Danio rerio rps16 (Small ribosomal subunit protein uS9)

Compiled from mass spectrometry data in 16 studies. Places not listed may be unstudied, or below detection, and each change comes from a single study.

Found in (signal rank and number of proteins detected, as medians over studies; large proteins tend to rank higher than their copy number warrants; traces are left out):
- PAC2 cells: no. 89 of 6400 (1 study)
- larval trunk: no. 150 of 5700 (1 study)
- endothelial cells: no. 120 of 2000 (1 study)
- liver: no. 280 of 3000 (2 studies, 110 to 450)
- atrium: no. 390 of 5300 (1 study)
- larva: no. 200 of 1300 (1 study)
- embryo: no. 300 of 2700 (2 studies, 210 to 390)
- ventricle: no. 430 of 5000 (1 study)
- gastrointestinal tract: no. 370 of 1700 (1 study)
- telencephalon: no. 330 of 700 (1 study)
- gut: no. 280 of 480 (1 study)
- heart: no. 490 of 1200 (1 study)
- medulla oblongata: no. 360 of 580 (1 study)
- sperm: no. 1200 of 4700 (1 study)
- tectum and habenula: no. 480 of 720 (1 study)
- testis: no. 610 of 1100 (1 study)
- eye: no. 970 of 2700 (1 study)

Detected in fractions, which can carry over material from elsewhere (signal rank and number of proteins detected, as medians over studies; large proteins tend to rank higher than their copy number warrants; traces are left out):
- lens, cortex: no. 63 of 1600 (1 study)
- lens, nucleus: no. 99 of 1500 (1 study)